## RAD52 DNA repair protein RAD52 homolog, Homo sapiens [P43351]

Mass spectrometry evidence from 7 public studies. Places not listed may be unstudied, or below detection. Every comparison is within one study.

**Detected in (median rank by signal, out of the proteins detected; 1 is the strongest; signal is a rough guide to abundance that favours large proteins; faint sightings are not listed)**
- HCT116 cells | rank 5400 of 8300 (1 study)

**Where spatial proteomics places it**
- nucleus | NCI-H1568 cells, NCI-H727 cells

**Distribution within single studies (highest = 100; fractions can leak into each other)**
- COG-LL-394h cells 100, TALL-104 cells 83, NALM-16 cells 83, MN-60 cells 82, down to ALL-PO cells 34

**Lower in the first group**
- influenza A virus infection (18 h) vs mock [human A549 cells]: quantified only in mock (n=3)
- 5 uM brequinar (7 days) vs DMSO [human PaTu-8902 pancreatic cancer cells]: 1.4x (n=3)

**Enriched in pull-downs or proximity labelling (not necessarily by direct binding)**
- TurboID-RPA2 with blue light vs TurboID-mCherry-Cry2 with blue light [streptavidin pull-downs of biotinylated proteins from human U-2 OS cells expressing TurboID-RPA2-mCherry-Cry2 vs streptavidin pull-downs of biotinylated proteins from human U-2 OS cells expressing TurboID-mCherry-Cry2]: quantified only in RPA2 light (n=6, technical repeats)
- TurboID-RPA2 dark vs TurboID-mCherry-Cry2 control [streptavidin pull-downs of biotinylated proteins from human U-2 OS cells expressing TurboID-RPA2-mCherry-Cry2 vs streptavidin pull-downs of biotinylated proteins from human U-2 OS cells expressing TurboID-mCherry-Cry2]: quantified only in RPA2 dark (n=6, technical repeats)

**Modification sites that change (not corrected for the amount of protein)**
- T318 phosphorylation (P43351): vvDD-IL2 vaccinia virus infection vs mock [human PANC-1 pancreatic carcinoma cells]: 4.6x higher (n=4)